## Os04g0551800 T-complex protein 1 subunit alpha, Oryza sativa

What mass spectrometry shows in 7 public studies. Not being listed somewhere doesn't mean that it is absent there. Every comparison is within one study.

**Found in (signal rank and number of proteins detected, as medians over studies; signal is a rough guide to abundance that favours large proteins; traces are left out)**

• cultured cells; #340 of 1900 (1 study)
• seedling; #500 of 4200 (1 study)
• shoot; #530 of 4300 (1 study)
• shoot (Oryza sativa with Rhizoctonia solani); #550 of 4300 (1 study)
• leaf; #740 of 7500 (3 studies, 510 to 830)
• seed; #670 of 6000 (1 study)

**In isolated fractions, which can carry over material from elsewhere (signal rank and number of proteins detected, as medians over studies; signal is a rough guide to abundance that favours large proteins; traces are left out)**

• leaf sheath, plasma membrane; #300 of 1900 (1 study)
• shoot, extracellular vesicles; #730 of 3900 (1 study)
• shoot, extracellular vesicles (Oryza sativa with Rhizoctonia solani); #720 of 3300 (1 study)